== Arabidopsis thaliana HAC1 (Protein HIGH ARSENIC CONTENT 1, mitochondrial) ==

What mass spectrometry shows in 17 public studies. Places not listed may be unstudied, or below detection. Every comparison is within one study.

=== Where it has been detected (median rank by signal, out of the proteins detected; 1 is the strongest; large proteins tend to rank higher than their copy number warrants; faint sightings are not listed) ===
root [rank 1700 of 6100 (4 studies, 400 to 2400)]
seedling [rank 2200 of 5400 (7 studies, 1400 to 4000)]

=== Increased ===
Arabidopsis thaliana Col-0 plants; nitrogen starvation vs control with nitrogen: 1.5× (n=4)

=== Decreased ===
12-day-old Arabidopsis thaliana seedlings; snap33-1 mutant vs wild type: 4.4× (n=3)
Arabidopsis thaliana plants; nitrogen starvation vs control with nitrogen, in atg7 knockout: 1.5× (n=4)
Arabidopsis thaliana plants; nitrogen starvation vs control with nitrogen, in atg8 nine-gene mutant: 1.5× (n=4)

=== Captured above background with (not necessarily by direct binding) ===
streptavidin pull-downs from 5-day-old Arabidopsis thaliana seedlings; nuclear TurboID-YFP-NLS vs wild type, both with 50 µM biotin for 3 h: 5.2× (n=3)
transgenic Arabidopsis thaliana seedlings expressing TurboID fusions, grown 16 days on 14N or 15N medium; BIN2-YFP-TurboID vs YFP-YFP-TurboID proximity labeling: 15× (n=2)
streptavidin pull-downs from biotin-treated 7-day-old Arabidopsis thaliana seedlings; GBPL3-TurboID-3HA pull-down vs wild-type control pull-down: quantified only in GBPL3 bait (n=2)
streptavidin pull-downs from 10-day-old Arabidopsis thaliana seedlings; ACINUSΔRSB-TurboID vs TurboID-YFP control: 3.1× (n=3)
streptavidin pull-downs from 10-day-old Arabidopsis thaliana seedlings; PININ-TurboID vs TurboID-YFP control: 3× (n=3)
GFP-trap pull-downs from nuclei of Arabidopsis thaliana shoot tissue; AP1 pull-down vs YFP alone: 5.4× (n=3)
GFP-trap pull-downs from nuclei of Arabidopsis thaliana shoot tissue; CHR4 pull-down vs YFP alone: 5.5× (n=3)